PA1667, Type VI secretion system baseplate subunit TssK, Pseudomonas aeruginosa [Q9I358]

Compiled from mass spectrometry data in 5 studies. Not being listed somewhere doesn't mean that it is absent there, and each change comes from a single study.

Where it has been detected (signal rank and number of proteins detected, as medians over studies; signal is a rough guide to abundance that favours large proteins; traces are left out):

  cultured cells — rank 1800 of 3800 (3 studies, 1400 to 2100)
  cultured cells (Pseudomonas aeruginosa with Pseudomonas phage WCHPA-P1) — rank 2300 of 3400 (1 study)

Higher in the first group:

  Pseudomonas aeruginosa clinical isolate LESB58 grown in cation-adjusted Mueller-Hinton broth | piperacillin (4 h) vs untreated 4 h control | 2.7-fold (n=4)

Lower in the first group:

  Pseudomonas aeruginosa PAO1 cells | 10 µM D3 vs DMSO | 1.6-fold (n=4)